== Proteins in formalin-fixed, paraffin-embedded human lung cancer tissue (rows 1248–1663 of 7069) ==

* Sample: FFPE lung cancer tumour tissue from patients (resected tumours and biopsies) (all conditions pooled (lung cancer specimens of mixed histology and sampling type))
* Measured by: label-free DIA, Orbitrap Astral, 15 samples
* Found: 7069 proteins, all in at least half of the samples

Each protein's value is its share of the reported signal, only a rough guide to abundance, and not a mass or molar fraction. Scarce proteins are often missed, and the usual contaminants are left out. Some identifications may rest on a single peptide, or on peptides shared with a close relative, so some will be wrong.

1248. BMP2K – BMP-2-inducible protein kinase [110 ppm]
1249. SH3PXD2B – SH3 and PX domain-containing protein 2B [110 ppm]
1250. NUP58 – Nucleoporin p58/p45 [110 ppm]
1251. AZU1 – Azurocidin [110 ppm]
1252. CPNE1 – Copine-1 [110 ppm]
1253. MAGT1 – Dolichyl-diphosphooligosaccharide--protein glycosyltransferase subunit MAGT1 [110 ppm]
1254. DPY30 – Protein dpy-30 homolog [110 ppm]
1255. CDH1 – Cadherin-1 [110 ppm]
1256. IFI16 – Gamma-interferon-inducible protein 16 [110 ppm]
1257. AARS1 – Alanine--tRNA ligase, cytoplasmic [110 ppm]
1258. NAXE – NAD(P)H-hydrate epimerase [110 ppm]
1259. PCF11 – Pre-mRNA cleavage complex 2 protein Pcf11 [110 ppm]
1260. CD14 – Monocyte differentiation antigen CD14 [110 ppm]
1261. PSMC4 – 26S proteasome regulatory subunit 6B [100 ppm]
1262. CCDC47 – PAT complex subunit CCDC47 [100 ppm]
1263. STX11 – Syntaxin-11 [100 ppm]
1264. EIF3E – Eukaryotic translation initiation factor 3 subunit E [100 ppm]
1265. GPX4 – Phospholipid hydroperoxide glutathione peroxidase GPX4 [100 ppm]
1266. VWF – von Willebrand factor [100 ppm]
1267. NUCB1 – Nucleobindin-1 [100 ppm]
1268. OSCAR – Osteoclast-associated immunoglobulin-like receptor [100 ppm, found in 11 of 15]
1269. IGHV6-1 – Immunoglobulin heavy variable 6-1 [100 ppm]
1270. ILF2 – Interleukin enhancer-binding factor 2 [100 ppm]
1271. PGLS – 6-phosphogluconolactonase [100 ppm]
1272. PSMD3 – 26S proteasome non-ATPase regulatory subunit 3 [100 ppm]
1273. C11orf58 – chromosome 11 open reading frame 58 [100 ppm]
1274. GLIPR2 – Golgi-associated plant pathogenesis-related protein 1 [100 ppm]
1275. MOGS – Mannosyl-oligosaccharide glucosidase [100 ppm]
1276. GRHPR – Glyoxylate reductase/hydroxypyruvate reductase [100 ppm]
1277. MCTS1 – Malignant T-cell-amplified sequence 1 [100 ppm]
1278. PFDN2 – Prefoldin subunit 2 [100 ppm]
1279. LSM6 – U6 snRNA-associated Sm-like protein LSm6 [100 ppm]
1280. IFT57 – Intraflagellar transport protein 57 homolog [100 ppm, found in 14 of 15]
1281. SERPINF1 – Pigment epithelium-derived factor [100 ppm]
1282. PSMC5 – 26S proteasome regulatory subunit 8 [100 ppm]
1283. CPT2 – Carnitine O-palmitoyltransferase 2, mitochondrial [100 ppm]
1284. HNRNPH2 – Heterogeneous nuclear ribonucleoprotein H2 [100 ppm]
1285. CLINT1 – Clathrin interactor 1 [100 ppm]
1286. SULF1 – Extracellular sulfatase Sulf-1 [100 ppm]
1287. GFM1 – Elongation factor G, mitochondrial [100 ppm]
1288. SEC11A – Signal peptidase complex catalytic subunit SEC11A [100 ppm]
1289. CLK3 – Dual specificity protein kinase CLK3 [100 ppm, found in 12 of 15]
1290. CZIB – CXXC motif containing zinc binding protein [100 ppm]
1291. VBP1 – Prefoldin subunit 3 [100 ppm]
1292. PDGFA – Platelet-derived growth factor subunit A [100 ppm, found in 13 of 15]
1293. UBXN4 – UBX domain-containing protein 4 [100 ppm]
1294. EIF4B – Eukaryotic translation initiation factor 4B [100 ppm]
1295. NDRG1 – Protein NDRG1 [100 ppm]
1296. RRAS – Ras-related protein R-Ras [100 ppm]
1297. PADI2 – Protein-arginine deiminase type-2 [100 ppm]
1298. AIMP1 – Aminoacyl tRNA synthase complex-interacting multifunctional protein 1 [100 ppm]
1299. DNASE2 – Deoxyribonuclease-2-alpha [100 ppm]
1300. MAPK3 – Mitogen-activated protein kinase 3 [100 ppm]
1301. SCFD1 – Sec1 family domain-containing protein 1 [100 ppm]
1302. PDLIM5 – PDZ and LIM domain protein 5 [100 ppm]
1303. HARS1 – Histidine--tRNA ligase, cytoplasmic [100 ppm]
1304. COL16A1 – Collagen alpha-1(XVI) chain [100 ppm]
1305. ZBTB48 – Zinc finger and BTB domain-containing protein 48 [99 ppm, found in 11 of 15]
1306. NDUFC2 – NADH dehydrogenase [ubiquinone] 1 subunit C2 [99 ppm]
1307. SSBP3 – Single-stranded DNA-binding protein 3 [99 ppm, found in 13 of 15]
1308. FERMT3 – Fermitin family homolog 3 [99 ppm]
1309. AGRN – Agrin [99 ppm]
1310. PDCD5 – Programmed cell death protein 5 [99 ppm]
1311. HLCS – Biotin--protein ligase [99 ppm, found in 8 of 15]
1312. DDX24 – ATP-dependent RNA helicase DDX24 [99 ppm]
1313. SRP68 – Signal recognition particle subunit SRP68 [98 ppm]
1314. NDUFA13 – NADH dehydrogenase [ubiquinone] 1 alpha subcomplex subunit 13 [98 ppm]
1315. IGFALS – Insulin-like growth factor-binding protein complex acid labile subunit [98 ppm]
1316. INPP5B – Type II inositol 1,4,5-trisphosphate 5-phosphatase [98 ppm, found in 14 of 15]
1317. GM2A – Ganglioside GM2 activator [98 ppm]
1318. FMOD – Fibromodulin [98 ppm]
1319. LRBA – Lipopolysaccharide-responsive and beige-like anchor protein [98 ppm]
1320. BPNT1 – 3'(2'),5'-bisphosphate nucleotidase 1 [98 ppm]
1321. ATP6V1E1 – V-type proton ATPase subunit E 1 [98 ppm]
1322. RTN3 – Reticulon-3 [98 ppm]
1323. GPX3 – Glutathione peroxidase 3 [98 ppm]
1324. CTBS – Di-N-acetylchitobiase [98 ppm]
1325. CETN2 – Centrin-2 [98 ppm]
1326. YKT6 – Synaptobrevin homolog YKT6 [98 ppm]
1327. BTF3L4 – Transcription factor BTF3 homolog 4 [98 ppm]
1328. TARDBP – TAR DNA-binding protein 43 [98 ppm]
1329. C1QA – Complement C1q subcomponent subunit A [98 ppm]
1330. OSTF1 – Osteoclast-stimulating factor 1 [98 ppm]
1331. AMPD3 – AMP deaminase 3 [98 ppm]
1332. SCGB1A1 – Uteroglobin [98 ppm]
1333. SPCS2 – Signal peptidase complex subunit 2 [97 ppm]
1334. SSR3 – Translocon-associated protein subunit gamma [97 ppm]
1335. IGHV4-28 – Immunoglobulin heavy variable 4-28 [97 ppm]
1336. STX12 – Syntaxin-12 [97 ppm]
1337. EDF1 – Endothelial differentiation-related factor 1 [97 ppm]
1338. NUP93 – Nuclear pore complex protein Nup93 [97 ppm]
1339. WASF2 – Actin-binding protein WASF2 [97 ppm]
1340. EHD1 – EH domain-containing protein 1 [97 ppm]
1341. PSMC2 – 26S proteasome regulatory subunit 7 [97 ppm]
1342. HTT – Huntingtin [97 ppm]
1343. NDUFA2 – NADH dehydrogenase [ubiquinone] 1 alpha subcomplex subunit 2 [97 ppm]
1344. OPA3 – Optic atrophy 3 protein [97 ppm]
1345. LTBP4 – Latent-transforming growth factor beta-binding protein 4 [97 ppm]
1346. WDR5 – WD repeat-containing protein 5 [97 ppm]
1347. NASP – Nuclear autoantigenic sperm protein [97 ppm]
1348. FECH – Ferrochelatase, mitochondrial [97 ppm]
1349. C11orf54 – Ester hydrolase C11orf54 [97 ppm]
1350. NUF2 – Kinetochore protein Nuf2 [97 ppm, found in 13 of 15]
1351. TUBB6 – Tubulin beta-6 chain [97 ppm]
1352. CEP131 – Centrosomal protein of 131 kDa [97 ppm, found in 14 of 15]
1353. PHPT1 – 14 kDa phosphohistidine phosphatase [97 ppm]
1354. IGLV4-69 – Immunoglobulin lambda variable 4-69 [96 ppm, found in 14 of 15]
1355. MRPL32 – Large ribosomal subunit protein bL32m [96 ppm, found in 11 of 15]
1356. STUB1 – E3 ubiquitin-protein ligase CHIP [96 ppm]
1357. HPCAL1 – Hippocalcin-like protein 1 [96 ppm]
1358. ARF6 – ADP-ribosylation factor 6 [96 ppm]
1359. ETHE1 – Persulfide dioxygenase ETHE1, mitochondrial [96 ppm]
1360. TTC26 – tetratricopeptide repeat domain 26 [96 ppm, found in 10 of 15]
1361. DHCR24 – Delta(24)-sterol reductase [96 ppm]
1362. SYNGR2 – Synaptogyrin-2 [96 ppm]
1363. CSE1L – Exportin-2 [96 ppm]
1364. PALS2 – Protein PALS2 [96 ppm]
1365. ERGIC1 – Endoplasmic reticulum-Golgi intermediate compartment protein 1 [96 ppm]
1366. S100A2 – Protein S100-A2 [96 ppm, found in 11 of 15]
1367. GNAI3 – Guanine nucleotide-binding protein G(i) subunit alpha-3 [96 ppm]
1368. PALM2AKAP2 – PALM2-AKAP2 fusion protein [95 ppm]
1369. VWA1 – von Willebrand factor A domain-containing protein 1 [95 ppm]
1370. CAVIN3 – Caveolae-associated protein 3 [95 ppm]
1371. SEC62 – Translocation protein SEC62 [95 ppm]
1372. ICAM1 – Intercellular adhesion molecule 1 [95 ppm]
1373. COL5A1 – Collagen alpha-1(V) chain [95 ppm]
1374. RBM3 – RNA-binding protein 3 [95 ppm]
1375. FAM241B – Protein FAM241B [95 ppm, found in 9 of 15]
1376. COX7A2 – Cytochrome c oxidase subunit 7A2, mitochondrial [94 ppm]
1377. GFUS – GDP-L-fucose synthase [94 ppm]
1378. C1QBP – Complement component 1 Q subcomponent-binding protein, mitochondrial [94 ppm]
1379. RPA1 – Replication protein A 70 kDa DNA-binding subunit [94 ppm]
1380. GFPT1 – Glutamine--fructose-6-phosphate aminotransferase [isomerizing] 1 [94 ppm]
1381. ATP5F1E – ATP synthase F(1) complex subunit epsilon, mitochondrial [94 ppm]
1382. MISP – Mitotic interactor and substrate of PLK1 [94 ppm, found in 14 of 15]
1383. TMOD3 – Tropomodulin-3 [94 ppm]
1384. PPA2 – Inorganic pyrophosphatase 2, mitochondrial [94 ppm]
1385. PITPNB – Phosphatidylinositol transfer protein beta isoform [93 ppm]
1386. HSPB6 – Heat shock protein beta-6 [93 ppm]
1387. MAT2A – S-adenosylmethionine synthase isoform type-2 [93 ppm]
1388. DDAH2 – Putative hydrolase DDAH2 [93 ppm]
1389. RAB44 – Ras-related protein Rab-44 [93 ppm, found in 13 of 15]
1390. MRC2 – C-type mannose receptor 2 [93 ppm]
1391. LRPAP1 – Alpha-2-macroglobulin receptor-associated protein [93 ppm]
1392. POLR3C – DNA-directed RNA polymerase III subunit RPC3 [93 ppm]
1393. CYBB – NADPH oxidase 2 [93 ppm]
1394. SUMO1 – Small ubiquitin-related modifier 1 [93 ppm]
1395. POLR2E – DNA-directed RNA polymerases I, II, and III subunit RPABC1 [93 ppm]
1396. SNRPE – Small nuclear ribonucleoprotein E [93 ppm, found in 14 of 15]
1397. TKFC – Triokinase/FMN cyclase [93 ppm]
1398. TWF2 – Twinfilin-2 [93 ppm]
1399. LMO7 – LIM domain only protein 7 [93 ppm]
1400. SYVN1 – E3 ubiquitin-protein ligase synoviolin [93 ppm]
1401. DAD1 – Dolichyl-diphosphooligosaccharide--protein glycosyltransferase subunit DAD1 [93 ppm]
1402. CYBC1 – Cytochrome b-245 chaperone 1 [93 ppm]
1403. ST6GALNAC4 – Alpha-N-acetyl-neuraminyl-2,3-beta-galactosyl-1,3-N-acetyl-galactosaminide alpha-2,6-sialyltransferase [92 ppm, found in 12 of 15]
1404. EIF5 – Eukaryotic translation initiation factor 5 [92 ppm]
1405. ENSA – Alpha-endosulfine [92 ppm]
1406. ACSL5 – Long-chain-fatty-acid--CoA ligase 5 [92 ppm]
1407. RAP2A – Ras-related protein Rap-2a [92 ppm]
1408. ALAD – Delta-aminolevulinic acid dehydratase [92 ppm]
1409. HM13 – Signal peptide peptidase [92 ppm]
1410. ME2 – NAD-dependent malic enzyme, mitochondrial [92 ppm]
1411. FIS1 – Mitochondrial fission 1 protein [92 ppm]
1412. FAH – Fumarylacetoacetase [92 ppm]
1413. DCXR – L-xylulose reductase [92 ppm]
1414. PSMD8 – 26S proteasome non-ATPase regulatory subunit 8 [92 ppm]
1415. NFKBIA – NF-kappa-B inhibitor alpha [92 ppm]
1416. SPR – Sepiapterin reductase [92 ppm]
1417. DNAJC5 – DnaJ homolog subfamily C member 5 [92 ppm]
1418. MAN1C1 – Mannosyl-oligosaccharide 1,2-alpha-mannosidase IC [92 ppm]
1419. PSME3 – Proteasome activator complex subunit 3 [92 ppm]
1420. POGLUT2 – Protein O-glucosyltransferase 2 [92 ppm]
1421. LSM12 – Protein LSM12 [91 ppm]
1422. SELENOH – Selenoprotein H [91 ppm]
1423. MAOB – Amine oxidase [flavin-containing] B [91 ppm]
1424. RABEP2 – Rab GTPase-binding effector protein 2 [91 ppm]
1425. EIF3K – Eukaryotic translation initiation factor 3 subunit K [91 ppm]
1426. KPNA3 – Importin subunit alpha-4 [91 ppm]
1427. IGKV2-30 – Immunoglobulin kappa variable 2-30 [91 ppm]
1428. PTGR1 – Prostaglandin reductase 1 [91 ppm]
1429. COL5A3 – Collagen alpha-3(V) chain [91 ppm]
1430. NUCB2 – Nucleobindin-2 [91 ppm]
1431. CAPRIN1 – Caprin-1 [91 ppm]
1432. SORD – Sorbitol dehydrogenase [91 ppm]
1433. ARGLU1 – Arginine and glutamate-rich protein 1 [90 ppm]
1434. ASPH – Aspartyl/asparaginyl beta-hydroxylase [90 ppm]
1435. PTMA – Prothymosin alpha [90 ppm]
1436. HSDL2 – Hydroxysteroid dehydrogenase-like protein 2 [90 ppm]
1437. NAB2 – NGFI-A-binding protein 2 [90 ppm]
1438. NMI – N-myc-interactor [90 ppm]
1439. SEC23A – Protein transport protein Sec23A [90 ppm]
1440. SARS1 – Serine--tRNA ligase, cytoplasmic [90 ppm]
1441. DCK – Deoxycytidine kinase [90 ppm]
1442. FBP2 – Fructose-1,6-bisphosphatase isozyme 2 [90 ppm, found in 14 of 15]
1443. PITPNA – Phosphatidylinositol transfer protein alpha isoform [90 ppm]
1444. PLXNA3 – Plexin-A3 [90 ppm, found in 12 of 15]
1445. BCAM – Basal cell adhesion molecule [89 ppm]
1446. UQCRQ – Cytochrome b-c1 complex subunit 8 [89 ppm]
1447. SUOX – Sulfite oxidase, mitochondrial [89 ppm, found in 14 of 15]
1448. UTP11 – Probable U3 small nucleolar RNA-associated protein 11 [89 ppm, found in 11 of 15]
1449. RAB8B – Ras-related protein Rab-8B [89 ppm]
1450. LZIC – Protein LZIC [89 ppm]
1451. CTSC – Dipeptidyl peptidase 1 [89 ppm]
1452. GARS1 – Glycine--tRNA ligase [89 ppm]
1453. GDI1 – Rab GDP dissociation inhibitor alpha [89 ppm]
1454. EIF6 – Eukaryotic translation initiation factor 6 [88 ppm]
1455. PTRHD1 – Putative peptidyl-tRNA hydrolase PTRHD1 [88 ppm]
1456. UBE2G1 – Ubiquitin-conjugating enzyme E2 G1 [88 ppm, found in 13 of 15]
1457. FASN – Fatty acid synthase [88 ppm]
1458. VPS26A – Vacuolar protein sorting-associated protein 26A [88 ppm]
1459. ACOT9 – Acyl-coenzyme A thioesterase 9, mitochondrial [88 ppm]
1460. CTNNA1 – Catenin alpha-1 [88 ppm]
1461. SNAP23 – Synaptosomal-associated protein 23 [88 ppm]
1462. BZW1 – eIF5-mimic protein 2 [88 ppm]
1463. AP2S1 – AP-2 complex subunit sigma [88 ppm]
1464. RETSAT – All-trans-retinol 13,14-reductase [88 ppm]
1465. VWA8 – von Willebrand factor A domain-containing protein 8 [88 ppm]
1466. NDUFA6 – NADH dehydrogenase [ubiquinone] 1 alpha subcomplex subunit 6 [88 ppm]
1467. PAFAH1B3 – Platelet-activating factor acetylhydrolase IB subunit alpha1 [88 ppm]
1468. RAP1A – Ras-related protein Rap-1A [88 ppm]
1469. BSG – Basigin [88 ppm]
1470. RHOT2 – Mitochondrial Rho GTPase 2 [88 ppm]
1471. ENTPD1 – Ectonucleoside triphosphate diphosphohydrolase 1 [88 ppm]
1472. SUCLA2 – Succinate--CoA ligase [ADP-forming] subunit beta, mitochondrial [87 ppm]
1473. SNRPA1 – U2 small nuclear ribonucleoprotein A' [87 ppm]
1474. ARPC5L – Actin-related protein 2/3 complex subunit 5-like protein [87 ppm]
1475. FARSB – Phenylalanine--tRNA ligase beta subunit [87 ppm]
1476. CLUH – Clustered mitochondria protein homolog [87 ppm]
1477. NDUFA8 – NADH dehydrogenase [ubiquinone] 1 alpha subcomplex subunit 8 [87 ppm]
1478. MMP12 – Macrophage metalloelastase [87 ppm, found in 14 of 15]
1479. POR – NADPH--cytochrome P450 reductase [87 ppm]
1480. CD5L – CD5 antigen-like [87 ppm]
1481. RANBP2 – E3 SUMO-protein ligase RanBP2 [87 ppm]
1482. LACTB2 – Endoribonuclease LACTB2 [87 ppm]
1483. AGA – N(4)-(beta-N-acetylglucosaminyl)-L-asparaginase [87 ppm]
1484. SLC34A2 – Sodium-dependent phosphate transport protein 2B [87 ppm]
1485. TAP1 – Antigen peptide transporter 1 [86 ppm]
1486. LAMB1 – Laminin subunit beta-1 [86 ppm]
1487. GPD1L – Glycerol-3-phosphate dehydrogenase 1-like protein [86 ppm]
1488. DMAC2L – ATP synthase subunit s, mitochondrial [86 ppm]
1489. AIF1 – Allograft inflammatory factor 1 [86 ppm]
1490. NCF4 – Neutrophil cytosol factor 4 [86 ppm]
1491. MTHFD1 – C-1-tetrahydrofolate synthase, cytoplasmic [86 ppm]
1492. GLUL – Glutamine synthetase [86 ppm]
1493. HIBADH – 3-hydroxyisobutyrate dehydrogenase, mitochondrial [86 ppm]
1494. TRMT61B – tRNA (adenine(58)-N(1))-methyltransferase, mitochondrial [86 ppm, found in 13 of 15]
1495. FKBP9 – Peptidyl-prolyl cis-trans isomerase FKBP9 [86 ppm]
1496. IGHV1-69 – Immunoglobulin heavy variable 1-69 [86 ppm]
1497. CEP170 – Centrosomal protein of 170 kDa [86 ppm]
1498. DNAJA2 – DnaJ homolog subfamily A member 2 [85 ppm]
1499. PSMD5 – 26S proteasome non-ATPase regulatory subunit 5 [85 ppm]
1500. SETDB1 – Histone-lysine N-methyltransferase SETDB1 [85 ppm, found in 13 of 15]
1501. MNDA – Myeloid cell nuclear differentiation antigen [85 ppm]
1502. PAG1 – Phosphoprotein associated with glycosphingolipid-enriched microdomains 1 [85 ppm]
1503. C8B – Complement component C8 beta chain [85 ppm]
1504. BTN3A1 – Butyrophilin subfamily 3 member A1 [85 ppm, found in 11 of 15]
1505. AP1M1 – AP-1 complex subunit mu-1 [85 ppm]
1506. UGGT1 – UDP-glucose:glycoprotein glucosyltransferase 1 [85 ppm]
1507. MAX – Protein max [85 ppm]
1508. ENAH – Protein enabled homolog [85 ppm]
1509. TOMM20 – Mitochondrial import receptor subunit TOM20 homolog [85 ppm]
1510. ATP6V0D1 – V-type proton ATPase subunit d 1 [84 ppm]
1511. SCCPDH – Saccharopine dehydrogenase-like oxidoreductase [84 ppm]
1512. SF1 – Splicing factor 1 [84 ppm]
1513. MGP – Matrix Gla protein [84 ppm]
1514. CSRP2 – Cysteine and glycine-rich protein 2 [84 ppm]
1515. DMBT1 – Scavenger receptor cysteine-rich domain-containing protein DMBT1 [84 ppm]
1516. APOB – Apolipoprotein B-100 [84 ppm]
1517. LSM8 – U6 snRNA-associated Sm-like protein LSm8 [84 ppm]
1518. MIA2 – Melanoma inhibitory activity protein 2 [84 ppm]
1519. OCIAD1 – OCIA domain-containing protein 1 [84 ppm]
1520. GPX7 – Glutathione peroxidase 7 [84 ppm]
1521. GCA – Grancalcin [84 ppm]
1522. HLA-DQB1 – HLA class II histocompatibility antigen, DQ beta 1 chain [84 ppm]
1523. F2 – Prothrombin [84 ppm]
1524. ENTPD8 – Ectonucleoside triphosphate diphosphohydrolase 8 [84 ppm]
1525. UNC119B – Protein unc-119 homolog B [84 ppm]
1526. DHX15 – ATP-dependent RNA helicase DHX15 [84 ppm]
1527. SF3A3 – Splicing factor 3A subunit 3 [83 ppm]
1528. SPATS2L – SPATS2-like protein [83 ppm]
1529. COPE – Coatomer subunit epsilon [83 ppm]
1530. FKBP4 – Peptidyl-prolyl cis-trans isomerase FKBP4 [83 ppm]
1531. FCER1G – High affinity immunoglobulin epsilon receptor subunit gamma [83 ppm]
1532. SF3A1 – Splicing factor 3A subunit 1 [83 ppm]
1533. SRSF9 – Serine/arginine-rich splicing factor 9 [83 ppm]
1534. RAB8A – Ras-related protein Rab-8A [83 ppm]
1535. EIF2B1 – Translation initiation factor eIF2B subunit alpha [83 ppm]
1536. IST1 – IST1 homolog [83 ppm]
1537. VPS28 – Vacuolar protein sorting-associated protein 28 homolog [83 ppm]
1538. CHMP3 – Charged multivesicular body protein 3 [83 ppm]
1539. NDUFV1 – NADH dehydrogenase [ubiquinone] flavoprotein 1, mitochondrial [83 ppm]
1540. RAPH1 – Ras-associated and pleckstrin homology domains-containing protein 1 [83 ppm]
1541. TNKS1BP1 – 182 kDa tankyrase-1-binding protein [83 ppm]
1542. TMEM167A – Protein kish-A [83 ppm]
1543. LGALS9 – Galectin-9 [82 ppm]
1544. PON2 – Serum paraoxonase/arylesterase 2 [82 ppm]
1545. GTF2I – General transcription factor II-I [82 ppm]
1546. SPCS1 – Signal peptidase complex subunit 1 [82 ppm]
1547. LRP1 – Prolow-density lipoprotein receptor-related protein 1 [82 ppm]
1548. AP1S1 – AP-1 complex subunit sigma-1A [82 ppm]
1549. SBDS – Ribosome maturation protein SBDS [82 ppm]
1550. SDF2 – Stromal cell-derived factor 2 [82 ppm, found in 14 of 15]
1551. VPS4A – Vacuolar protein sorting-associated protein 4A [81 ppm]
1552. S100A14 – Protein S100-A14 [81 ppm]
1553. MXRA7 – Matrix-remodeling-associated protein 7 [81 ppm]
1554. CYBA – Cytochrome b-245 light chain [81 ppm]
1555. FLOT1 – Flotillin-1 [81 ppm]
1556. UBE2L6 – Ubiquitin/ISG15-conjugating enzyme E2 L6 [81 ppm]
1557. RPL37A – Large ribosomal subunit protein eL43 [81 ppm]
1558. SLC25A25 – Mitochondrial adenyl nucleotide antiporter SLC25A25 [81 ppm, found in 14 of 15]
1559. RNASE2 – Non-secretory ribonuclease [81 ppm]
1560. ACAA1 – 3-ketoacyl-CoA thiolase, peroxisomal [81 ppm]
1561. ADD1 – Alpha-adducin [81 ppm]
1562. HEBP1 – Heme-binding protein 1 [81 ppm]
1563. PYCARD – Apoptosis-associated speck-like protein containing a CARD [81 ppm]
1564. F10 – Coagulation factor X [81 ppm, found in 14 of 15]
1565. IGKV2D-40 – Immunoglobulin kappa variable 2D-40 [81 ppm, found in 8 of 15]
1566. OLFML3 – Olfactomedin-like protein 3 [81 ppm]
1567. SUSD2 – Sushi domain-containing protein 2 [81 ppm]
1568. HDHD5 – Haloacid dehalogenase-like hydrolase domain-containing 5 [81 ppm]
1569. RAB3D – Ras-related protein Rab-3D [80 ppm]
1570. FDPS – Farnesyl pyrophosphate synthase [80 ppm]
1571. ARAP1 – Arf-GAP with Rho-GAP domain, ANK repeat and PH domain-containing protein 1 [80 ppm]
1572. AIMP2 – Aminoacyl tRNA synthase complex-interacting multifunctional protein 2 [80 ppm]
1573. USP5 – Ubiquitin carboxyl-terminal hydrolase 5 [80 ppm]
1574. MMRN2 – Multimerin-2 [80 ppm]
1575. YBX1 – Y-box-binding protein 1 [80 ppm]
1576. SLC9A3R1 – SLC9A3 regulator 1 [80 ppm]
1577. STIM1 – Stromal interaction molecule 1 [80 ppm]
1578. MRPS30 – Large ribosomal subunit protein mL65 [80 ppm]
1579. RAB35 – Ras-related protein Rab-35 [80 ppm]
1580. DNAJA1 – DnaJ homolog subfamily A member 1 [80 ppm]
1581. HDDC3 – Guanosine-3',5'-bis(diphosphate) 3'-pyrophosphohydrolase MESH1 [80 ppm, found in 14 of 15]
1582. ELL – RNA polymerase II elongation factor ELL [80 ppm, found in 14 of 15]
1583. ALKBH5 – RNA demethylase ALKBH5 [80 ppm]
1584. EPB42 – Protein 4.2 [80 ppm]
1585. TMA7 – Translation machinery-associated protein 7 [79 ppm]
1586. LDLRAP1 – Low density lipoprotein receptor adapter protein 1 [79 ppm, found in 14 of 15]
1587. PPP6C – Serine/threonine-protein phosphatase 6 catalytic subunit [79 ppm]
1588. PSMD7 – 26S proteasome non-ATPase regulatory subunit 7 [79 ppm]
1589. EML2 – Echinoderm microtubule-associated protein-like 2 [79 ppm]
1590. TXNDC12 – Thioredoxin domain-containing protein 12 [79 ppm]
1591. ZER1 – Protein zer-1 homolog [79 ppm, found in 11 of 15]
1592. FAM120A – Constitutive coactivator of PPAR-gamma-like protein 1 [79 ppm]
1593. TM9SF2 – Transmembrane 9 superfamily member 2 [79 ppm]
1594. MAP1S – Microtubule-associated protein 1S [79 ppm]
1595. DDRGK1 – DDRGK domain-containing protein 1 [79 ppm]
1596. EPX – Eosinophil peroxidase [79 ppm]
1597. BST1 – ADP-ribosyl cyclase/cyclic ADP-ribose hydrolase 2 [79 ppm]
1598. TADA2B – Transcriptional adapter 2-beta [79 ppm, found in 13 of 15]
1599. NPTN – Neuroplastin [79 ppm]
1600. UBE2K – Ubiquitin-conjugating enzyme E2 K [79 ppm]
1601. PPP6R2 – Serine/threonine-protein phosphatase 6 regulatory subunit 2 [79 ppm, found in 14 of 15]
1602. PHYH – Phytanoyl-CoA dioxygenase, peroxisomal [79 ppm]
1603. OTUB1 – Ubiquitin thioesterase OTUB1 [79 ppm]
1604. USP4 – Ubiquitin carboxyl-terminal hydrolase 4 [79 ppm, found in 14 of 15]
1605. TMX2 – Thioredoxin-related transmembrane protein 2 [79 ppm]
1606. IGLV3-21 – Immunoglobulin lambda variable 3-21 [78 ppm, found in 14 of 15]
1607. CACYBP – Calcyclin-binding protein [78 ppm]
1608. SERPINB8 – Serpin B8 [78 ppm]
1609. CBX3 – Chromobox protein homolog 3 [78 ppm]
1610. SULT1A1 – Sulfotransferase 1A1 [78 ppm, found in 14 of 15]
1611. PECAM1 – Platelet endothelial cell adhesion molecule [78 ppm]
1612. PTPA – Serine/threonine-protein phosphatase 2A activator [78 ppm]
1613. HPRT1 – Hypoxanthine-guanine phosphoribosyltransferase [78 ppm]
1614. GOT1 – Aspartate aminotransferase, cytoplasmic [78 ppm]
1615. UBE2M – NEDD8-conjugating enzyme Ubc12 [78 ppm]
1616. PHLDB1 – Pleckstrin homology-like domain family B member 1 [78 ppm]
1617. RELA – Transcription factor p65 [78 ppm]
1618. AP2B1 – AP-2 complex subunit beta [78 ppm]
1619. BET1 – BET1 homolog [78 ppm, found in 14 of 15]
1620. ITGA6 – Integrin alpha-6 [77 ppm]
1621. TFCP2 – Alpha-globin transcription factor CP2 [77 ppm, found in 13 of 15]
1622. PRKAR1A – cAMP-dependent protein kinase type I-alpha regulatory subunit [77 ppm]
1623. PAFAH1B1 – Platelet-activating factor acetylhydrolase IB subunit beta [77 ppm]
1624. ALDH3A2 – Aldehyde dehydrogenase family 3 member A2 [77 ppm]
1625. DNAJA4 – DnaJ homolog subfamily A member 4 [77 ppm]
1626. ATAD3A – ATPase family AAA domain-containing protein 3A [77 ppm]
1627. QDPR – Dihydropteridine reductase [77 ppm]
1628. MON1B – Vacuolar fusion protein MON1 homolog B [77 ppm]
1629. NCF1 – Neutrophil cytosol factor 1 [77 ppm]
1630. PDGFB – Platelet-derived growth factor subunit B [77 ppm]
1631. ASL – Argininosuccinate lyase [77 ppm]
1632. NWD1 – NACHT domain- and WD repeat-containing protein 1 [77 ppm, found in 12 of 15]
1633. TOR1AIP1 – Torsin-1A-interacting protein 1 [77 ppm]
1634. EMILIN2 – EMILIN-2 [77 ppm]
1635. WDR59 – GATOR2 complex protein WDR59 [77 ppm, found in 14 of 15]
1636. NDUFA12 – NADH dehydrogenase [ubiquinone] 1 alpha subcomplex subunit 12 [77 ppm]
1637. TRAP1 – Heat shock protein 75 kDa, mitochondrial [77 ppm]
1638. BIN1 – Myc box-dependent-interacting protein 1 [77 ppm]
1639. TREX1 – Three-prime repair exonuclease 1 [77 ppm, found in 13 of 15]
1640. HDAC1 – Histone deacetylase 1 [77 ppm]
1641. JPT2 – Jupiter microtubule associated homolog 2 [77 ppm]
1642. TSN – Translin [77 ppm]
1643. FKBP11 – Peptidyl-prolyl cis-trans isomerase FKBP11 [77 ppm]
1644. ALDH18A1 – Delta-1-pyrroline-5-carboxylate synthase [77 ppm]
1645. CRABP2 – Cellular retinoic acid-binding protein 2 [76 ppm]
1646. CMBL – Carboxymethylenebutenolidase homolog [76 ppm]
1647. TSC22D1 – TSC22 domain family protein 1 [76 ppm]
1648. SCAMP4 – Secretory carrier-associated membrane protein 4 [76 ppm]
1649. MYO1D – Unconventional myosin-Id [76 ppm]
1650. PBRM1 – Protein polybromo-1 [76 ppm, found in 14 of 15]
1651. EIF3G – Eukaryotic translation initiation factor 3 subunit G [76 ppm]
1652. ACAT2 – Acetyl-CoA acetyltransferase, cytosolic [76 ppm]
1653. CTNNB1 – Catenin beta-1 [76 ppm]
1654. BRCC3 – Lys-63-specific deubiquitinase BRCC36 [76 ppm]
1655. ERO1B – ERO1-like protein beta [76 ppm, found in 14 of 15]
1656. ADD2 – Beta-adducin [76 ppm]
1657. API5 – Apoptosis inhibitor 5 [76 ppm]
1658. GLS – Glutaminase kidney isoform, mitochondrial [76 ppm]
1659. NPLOC4 – Nuclear protein localization protein 4 homolog [76 ppm]
1660. SURF4 – Surfeit locus protein 4 [75 ppm]
1661. CISD1 – CDGSH iron-sulfur domain-containing protein 1 [75 ppm]
1662. LAMTOR1 – Ragulator complex protein LAMTOR1 [75 ppm]
1663. GOLGA7 – Golgin subfamily A member 7 [75 ppm, found in 14 of 15]